Aminodeoxychorismate synthase component 1 (pabB), Escherichia coli [P05041]

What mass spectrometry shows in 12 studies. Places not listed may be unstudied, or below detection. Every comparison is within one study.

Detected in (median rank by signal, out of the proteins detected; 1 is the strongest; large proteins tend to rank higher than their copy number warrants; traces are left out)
cultured cells: no. 1200 of 2200 (8 studies, middle half 1100 to 1400)
cultured cells (Escherichia coli with Escherichia virus T7): no. 1500 of 2700 (1 study)
biofilm: no. 1700 of 2500 (1 study)

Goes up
Escherichia coli K-12 MG1655 cultures | lon E240K suppressor vs rnpA49 parent, both at 40 C | 1.5-fold (n=2)

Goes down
Escherichia coli K-12 cells | editing-deficient IleRS vs wild-type IleRS, both with clpB deletion and norvaline added | 1.7-fold (n=4)
Escherichia coli K-12 cells | valine added vs no addition, editing-deficient IleRS | 1.6-fold (n=4)
Escherichia coli K-12 DH5α cells grown in M9LB medium | early stationary phase vs exponential phase | 1.3-fold (n=3)
Escherichia coli K-12 MG1655 cells grown in Gutnick minimal medium and nitrogen-starved for 24 h | sdsR deletion vs wild type | 1.4-fold (n=3)
Escherichia coli K-12 MG1655 cells grown in Gutnick minimal medium and nitrogen-starved for 24 h | hfq deletion vs wild type | 1.5-fold (n=3)
Escherichia coli ATCC 25922 grown to early stationary phase in Mueller-Hinton broth | nitroxoline-resistant mutant M1 vs wild type | 3.7-fold (n=4)